A0A480SL93, Phosphoglucomutase-1 in Sus scrofa

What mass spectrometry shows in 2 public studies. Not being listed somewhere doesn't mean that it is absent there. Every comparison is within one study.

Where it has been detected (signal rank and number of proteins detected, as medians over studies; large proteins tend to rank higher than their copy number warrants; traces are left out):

vocal fold | rank 93 of 1600 (1 study)
heart | rank 200 of 1400 (1 study)
small intestine submucosa | rank 370 of 1300 (1 study)